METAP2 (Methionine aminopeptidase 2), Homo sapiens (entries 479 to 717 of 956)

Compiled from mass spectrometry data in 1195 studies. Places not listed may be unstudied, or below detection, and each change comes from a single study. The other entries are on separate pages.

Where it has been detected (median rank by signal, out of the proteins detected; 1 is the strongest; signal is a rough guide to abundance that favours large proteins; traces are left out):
- gastric cancer cell lines; rank 2400 of 7500 (1 study)
- lung tumor; rank 2100 of 5700 (4 studies, 910 to 3100)
- iPSC-derived neuronal cells; rank 2400 of 7600 (1 study)
- hepatocyte spheroids; rank 1500 of 3100 (2 studies, 1400 to 1700)
- keratinocytes; rank 1800 of 4200 (5 studies, 850 to 2100)
- heart left ventricle; rank 2000 of 5500 (3 studies, 1200 to 2600)
- MM6 cells; rank 2100 of 5900 (1 study)
- skin mast cells; rank 1500 of 2900 (1 study)
- dermal microvascular endothelial cells; rank 2300 of 6700 (2 studies, 1800 to 2700)
- white matter; rank 1500 of 3100 (4 studies, 110 to 2000)
- glioblastoma stem cells; rank 1600 of 3400 (1 study)
- PeTa cells; rank 1700 of 3700 (1 study)
- KYSE-270 cells; rank 2500 of 8300 (1 study)
- CFPAC-1 cells; rank 1300 of 2200 (2 studies, 1200 to 1400)
- bone marrow plasma cells; rank 2000 of 4900 (2 studies, 1400 to 2600)
- pericytes; rank 2200 of 6500 (1 study)
- testis; rank 2100 of 5700 (1 study)
- 143B cells; rank 1900 of 4500 (1 study)
- MRC-5 cells; rank 1900 of 4700 (2 studies, 1700 to 2100)
- induced neurons; rank 2200 of 6400 (5 studies, 2100 to 3600)
- OKF6/TERT1 cells; rank 1800 of 4100 (1 study)
- HCC1937 cells; rank 1800 of 4100 (1 study)
- kidney; rank 2100 of 5400 (2 studies, 1700 to 2400)
- cardiac organoids; rank 2000 of 5200 (2 studies, 1700 to 2400)
- THP-1 macrophages; rank 2000 of 4900 (7 studies, 580 to 3700)
- NCI-H1975 cells; rank 2100 of 5500 (2 studies, 1800 to 2400)
- neutrophils; rank 1800 of 3900 (2 studies, 1400 to 2100)
- TT cells; rank 2500 of 8100 (1 study)
- hippocampus; rank 2000 of 4800 (3 studies, 380 to 3100)
- OECM-1 cells; rank 2300 of 6700 (1 study)
- hepatic progenitor cells; rank 1700 of 3400 (1 study)
- pancreatic stellate cells; rank 1500 of 2800 (2 studies, 860 to 2100)
- iPSC-derived astrocytes; rank 2400 of 6800 (4 studies, 1400 to 3200)
- foreskin fibroblasts; rank 1600 of 3000 (3 studies, 1200 to 1600)
- left ventricle; rank 2000 of 5000 (5 studies, 1500 to 2300)
- astrocytes (Homo sapiens with Severe acute respiratory syndrome coronavirus 2); rank 2100 of 5600 (1 study)
- paraganglioma; rank 1700 of 3500 (1 study)
- astrocytes (Homo sapiens with Human immunodeficiency virus 1 with Severe acute respiratory syndrome coronavirus 2); rank 2200 of 5600 (1 study)
- OVCAR-3 cells; rank 2700 of 8700 (2 studies, 2200 to 3200)
- OV231 cells; rank 2400 of 7200 (1 study)
- muscle-tendon tissue; rank 1600 of 3000 (1 study)
- cortical organoids; rank 2000 of 4900 (4 studies, 960 to 3300)
- dorsolateral prefrontal cortex; rank 1500 of 2800 (1 study)
- AMO-1 cells; rank 1800 of 3900 (2 studies, 1300 to 2300)
- bladder cancer cell lines; rank 2000 of 4900 (1 study)
- patient-derived glioblastoma cells; rank 1900 of 4100 (1 study)
- NUGC cells; rank 1400 of 2200 (1 study)
- LPS141 cells; rank 2400 of 6600 (1 study)
- craniopharyngioma; rank 2100 of 5300 (1 study)
- cardiac fibroblasts; rank 1700 of 3200 (2 studies, 1200 to 2100)
- iPSC-derived endothelial cells; rank 2400 of 6700 (1 study)
- OE33 cells; rank 2000 of 4600 (2 studies, 1500 to 2500)
- endothelial cells; rank 1900 of 4300 (1 study)
- medulloblastoma tumor; rank 2700 of 8300 (1 study)
- SH-SY5Y cells; rank 2600 of 7500 (12 studies, middle half 1900 to 3100)
- cerebral cortex; rank 2200 of 5600 (3 studies, 1100 to 2300)
- coronary artery endothelial cells; rank 1800 of 3900 (2 studies, 1100 to 2600)
- bronchial epithelial cells; rank 2000 of 4600 (2 studies, 1900 to 2100)
- H460 cells; rank 2000 of 4800 (2 studies, 1600 to 2400)
- peripheral blood AML blasts; rank 2200 of 5500 (1 study)
- K029A cells; rank 2400 of 6600 (1 study)
- myoblasts (Homo sapiens with Zika virus); rank 1700 of 3300 (1 study)
- myoblasts; rank 1500 of 2700 (2 studies, 1300 to 1800)
- esophagus; rank 1700 of 3400 (5 studies, 990 to 2400)
- thoracic aorta; rank 2500 of 6800 (1 study)
- lung; rank 2000 of 4700 (5 studies, 360 to 4000)
- A2780 cells; rank 2600 of 7300 (3 studies, 1500 to 3300)
- C1R cells; rank 1400 of 2200 (1 study)
- RH36 cells; rank 2000 of 4300 (1 study)
- astrocytes; rank 2200 of 5600 (1 study)
- adipose tissue mast cells; rank 1600 of 3000 (1 study)
- adrenal gland; rank 2400 of 6300 (3 studies, 1400 to 3600)
- SNU-423 cells; rank 2400 of 6600 (1 study)
- pancreatic stroma; rank 2200 of 5300 (1 study)
- MKN cells; rank 1400 of 2200 (1 study)
- SU.86.86 cells; rank 2700 of 7900 (1 study)
- T47D cells; rank 2100 of 4800 (5 studies, 1300 to 2600)
- sperm; rank 2100 of 5000 (5 studies, 1600 to 3500)
- iPSC-derived retinal pigment epithelium; rank 2600 of 7600 (1 study)
- HCT-15 cells; rank 2300 of 5900 (2 studies, 1400 to 3300)
- internal thoracic artery endothelial cells; rank 1700 of 3000 (1 study)
- HepAD38 cells; rank 2000 of 4400 (1 study)
- pancreatic tumor epithelium; rank 1700 of 3200 (1 study)
- fibroblasts; rank 2500 of 6800 (5 studies, 1100 to 3200)
- OMM2.5 cells; rank 1800 of 3400 (1 study)
- brown adipocytes; rank 1700 of 3100 (1 study)
- valve interstitial cells; rank 2600 of 7600 (1 study)
- bone marrow mesenchymal stem cells; rank 2300 of 5500 (2 studies, 1700 to 2800)
- WI-38 cells; rank 1500 of 2500 (1 study)
- monocyte-derived macrophages; rank 2200 of 5000 (4 studies, 56 to 3200)
- kidney organoids; rank 1900 of 3800 (2 studies, 1700 to 2100)
- 451Lu cells; rank 1900 of 4000 (1 study)
- BEAS-2B cells; rank 2200 of 5200 (2 studies, 1700 to 2800)
- neuroepithelial stem cells; rank 1800 of 3200 (1 study)
- Huh7 cells (Homo sapiens with MERS coronavirus); rank 2600 of 6900 (1 study)
- DKFZ-BT66 cells; rank 2300 of 5700 (1 study)
- head and neck squamous cell carcinoma tumor; rank 3000 of 9200 (1 study)
- BT-20 cells; rank 2400 of 6000 (2 studies, 2400 to 2500)
- bronchial epithelial cells (Homo sapiens with Severe acute respiratory syndrome coronavirus 2); rank 2300 of 5400 (1 study)
- SF188 cells; rank 1600 of 2800 (1 study)
- SK-N-BE(2) cells; rank 2300 of 5600 (1 study)
- 22Rv1 cells; rank 2200 of 5100 (6 studies, 840 to 2800)
- LNCaP cells; rank 2500 of 6300 (4 studies, 1700 to 3600)
- AML blasts; rank 2400 of 5800 (2 studies, 2200 to 2600)
- THP-1 cells (Homo sapiens with Mycobacterium marinum); rank 1700 of 3100 (1 study)
- frontal cortex; rank 2000 of 4100 (3 studies, 2000 to 2300)
- esophageal epithelium; rank 1600 of 2500 (1 study)
- Hs 766T cells; rank 1700 of 2700 (1 study)
- adipocytes; rank 2000 of 3700 (2 studies, 1900 to 2000)
- visceral adipose tissue; rank 1500 of 2300 (1 study)
- hepatocytes; rank 2000 of 4100 (7 studies, 1500 to 3200)
- HSC-6 cells; rank 1800 of 3200 (1 study)
- breast tumor; rank 2000 of 4000 (4 studies, 840 to 3200)
- cultured adipocytes; rank 2500 of 6000 (1 study)
- pheochromocytoma cells; rank 1900 of 3600 (1 study)
- CHLA-266 cells; rank 1700 of 2700 (1 study)
- Capan-2 cells; rank 1900 of 3700 (2 studies, 1500 to 2400)
- bronchial epithelial cells (Homo sapiens with Severe acute respiratory syndrome-related coronavirus); rank 2400 of 5400 (1 study)
- cerebellum; rank 1900 of 3500 (2 studies, 1800 to 2000)
- T2 cells; rank 2200 of 4700 (1 study)
- right ventricle myocardium; rank 1700 of 2600 (1 study)
- pancreatic islets; rank 2200 of 4700 (3 studies, 1700 to 2300)
- VL-17A cells; rank 2500 of 6100 (1 study)
- ovarian carcinoma; rank 2200 of 4400 (1 study)
- gingival fibroblasts (Homo sapiens with Human alphaherpesvirus 1); rank 2300 of 5200 (1 study)
- hippocampal graft (Homo sapiens with Mus musculus); rank 2800 of 7600 (1 study)
- BT-549 cells; rank 2700 of 7000 (3 studies, 2600 to 4200)
- ventricular zone; rank 1700 of 2600 (1 study)
- RMG-1 cells; rank 1600 of 2500 (1 study)
- uterine fluid; rank 1600 of 2400 (1 study)
- prefrontal cortex; rank 3000 of 8500 (1 study)
- JHOC-5 cells; rank 2700 of 6900 (2 studies, 2700 to 2800)
- pelvis bone marrow; rank 2400 of 5500 (1 study)
- cerebral organoids; rank 2700 of 6800 (5 studies, 1500 to 4100)
- RPMI-8226 cells; rank 2600 of 6200 (2 studies, 900 to 4400)
- pancreatic duct-like organoids; rank 2400 of 5200 (2 studies, 2300 to 2500)
- SCC-25 cells; rank 1900 of 3300 (1 study)
- myocardium; rank 1800 of 2800 (1 study)
- PSN1 cells; rank 3200 of 8900 (1 study)
- liver metastasis; rank 2800 of 7000 (1 study)
- MCF7 and T47D cells; rank 2900 of 7400 (1 study)
- telencephalic organoids; rank 2600 of 5900 (1 study)
- BT40 cells; rank 2300 of 4600 (1 study)
- neural stem cell spheroids; rank 1800 of 2600 (1 study)
- blastocyst; rank 2600 of 5800 (1 study)
- colon goblet cells; rank 2800 of 6800 (1 study)
- pancreatic ductal adenocarcinoma xenograft (Homo sapiens with Mus musculus); rank 1800 of 2800 (1 study)
- premotor cortex; rank 2100 of 3700 (1 study)
- BT-474 cells; rank 2600 of 5800 (4 studies, 2200 to 3800)
- SKM-1 cells; rank 2700 of 6000 (1 study)
- bile duct; rank 2400 of 4600 (1 study)
- bone marrow mesenchymal stromal cells; rank 2400 of 4800 (2 studies, 2200 to 2600)
- colorectal tumor; rank 2200 of 4000 (5 studies, 1600 to 3000)
- hepatic stellate cells; rank 2800 of 6400 (1 study)
- synovial membrane; rank 2900 of 7000 (1 study)
- synovial fibroblasts; rank 2700 of 6000 (1 study)
- melanoma; rank 3000 of 7300 (3 studies, 2900 to 4300)
- chronic lymphocytic leukemia cells; rank 2100 of 3600 (2 studies, 1200 to 3000)
- trophoblast stem cells; rank 2600 of 5200 (2 studies, 1700 to 3400)
- iPSC-derived neural cells; rank 3200 of 8300 (1 study)
- A1847 cells; rank 2400 of 4400 (1 study)
- colon; rank 2400 of 4400 (5 studies, 1900 to 2700)
- organotypic epidermis; rank 3000 of 6700 (1 study)
- sonicate fluid; rank 1900 of 2700 (1 study)
- olfactory bulb; rank 1900 of 2700 (1 study)
- diffuse intrinsic pontine glioma cells; rank 2100 of 3300 (1 study)
- midbrain organoids; rank 2900 of 6300 (1 study)
- glioblastoma tumor; rank 2000 of 3100 (1 study)
- PEO1 cells; rank 2900 of 6300 (1 study)
- medulla oblongata; rank 2000 of 2900 (1 study)
- intestinal organoid monolayers (Homo sapiens with microbial community); rank 2900 of 6300 (1 study)
- high-grade glioma; rank 2500 of 4600 (1 study)
- kidney cortex; rank 2900 of 6200 (1 study)
- hepatocyte-like cells; rank 2100 of 3300 (1 study)
- C3A cells; rank 2200 of 3400 (1 study)
- iPSC-derived cardioids; rank 2500 of 4600 (1 study)
- colon submucosa/wall; rank 2000 of 3000 (1 study)
- brainstem organoids; rank 2000 of 3000 (1 study)
- rectal cancer; rank 2400 of 4000 (1 study)
- limbal epithelial stem cells; rank 2400 of 4100 (1 study)
- DKFZ-BT40 cells; rank 2900 of 5600 (1 study)
- patient-derived tumoroids; rank 3100 of 6600 (1 study)
- AGS cells; rank 2800 of 5300 (3 studies, 2700 to 3200)
- UPMM3 cells; rank 2200 of 3200 (1 study)
- transplanted colon organoids; rank 2700 of 4700 (1 study)
- mature monocyte-derived dendritic cells (Homo sapiens with human herpesvirus 1); rank 2400 of 3800 (1 study)
- subcutaneous adipose tissue; rank 2700 of 4800 (2 studies, 2400 to 3000)
- liver spheroids; rank 3000 of 5900 (1 study)
- SNU-387 cells; rank 3100 of 6300 (2 studies, 2700 to 3600)
- 2-cell embryo; rank 3100 of 6100 (1 study)
- mature monocyte-derived dendritic cells; rank 2400 of 3800 (1 study)
- blood neutrophils; rank 2800 of 5000 (1 study)
- proximal tubular epithelial cells; rank 3200 of 6400 (1 study)
- kidney tubular epithelial cells; rank 3800 of 9200 (1 study)
- mature monocyte-derived dendritic cells (Homo sapiens with human herpesvirus 2); rank 2500 of 3800 (1 study)
- monocyte-derived mature dendritic cells (Homo sapiens with Human alphaherpesvirus 2); rank 2500 of 3900 (1 study)
- colon organoids; rank 3500 of 7500 (1 study)
- ovarian clear cell carcinoma cells; rank 3200 of 6100 (1 study)
- nasal mucosa; rank 2600 of 4000 (1 study)
- LGG275 astrocytoma cells; rank 3000 of 5300 (1 study)
- D283 Med cells; rank 4100 of 9600 (1 study)
- aortic endothelial cells; rank 3300 of 6100 (2 studies, 2100 to 4500)
- iPSC-derived midbrain progenitor cells; rank 3500 of 6700 (1 study)
- monocyte-derived mature dendritic cells; rank 2600 of 3800 (1 study)
- macrophages; rank 2700 of 3900 (1 study)
- monocyte-derived mature dendritic cells (Homo sapiens with Human alphaherpesvirus 1); rank 2700 of 3900 (1 study)
- kidney tubulointerstitium; rank 3500 of 6800 (1 study)
- endothelial colony forming cells; rank 3900 of 8300 (1 study)
- endometrium; rank 2700 of 4000 (1 study)
- entorhinal cortex; rank 3000 of 4800 (1 study)
- vertebra; rank 3300 of 5700 (1 study)
- primary hepatocytes; rank 3200 of 5400 (2 studies, 3000 to 3500)
- CD8+ CAR-T cells; rank 3500 of 6400 (1 study)
- fibroblasts (Homo sapiens with Human betaherpesvirus 5); rank 3700 of 6900 (1 study)
- pelvis; rank 3300 of 5400 (1 study)
- dentate gyrus; rank 3100 of 4900 (1 study)
- ES-2 cells; rank 3200 of 4800 (1 study)
- iPSC-derived dopaminergic neurons; rank 4300 of 8800 (1 study)
- choroid plexus organoids; rank 3700 of 6300 (1 study)
- HMy2.C1R cells; rank 4200 of 7700 (1 study)
- prostate cancer organoids; rank 4000 of 7100 (1 study)
- THP-1 macrophages (Homo sapiens with Vaccinia virus); rank 4100 of 7200 (1 study)
- kidney tubules; rank 3400 of 5000 (1 study)
- CaOV3 cells; rank 3500 of 5000 (1 study)
- IGROV1 cells; rank 3500 of 5200 (1 study)
- JeKo-1 cells; rank 3600 of 5500 (1 study)
- liver endothelial cells; rank 4600 of 8400 (1 study)
- kidney endothelial cells; rank 4600 of 8500 (1 study)
- lung endothelial cells; rank 4600 of 8500 (1 study)
- intestinal epithelial cell monolayers; rank 3700 of 5500 (1 study)
- enteroids; rank 4100 of 6300 (1 study)
- blood outgrowth endothelial cells; rank 4800 of 8300 (1 study)
- brain endothelial cells; rank 4800 of 8500 (1 study)
- SaOS-2 cells; rank 4400 of 7000 (1 study)
- cardiac endothelial cells; rank 4800 of 8400 (1 study)
- jejunal mucosa; rank 4400 of 6400 (1 study)
- jejunal enteroids; rank 4700 of 6700 (1 study)
- mesangial cells; rank 4700 of 6800 (1 study)

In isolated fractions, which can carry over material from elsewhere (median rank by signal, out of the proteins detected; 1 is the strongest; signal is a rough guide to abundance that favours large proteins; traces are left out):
- virions (Zaire ebolavirus with Homo sapiens); rank 310 of 3300 (1 study)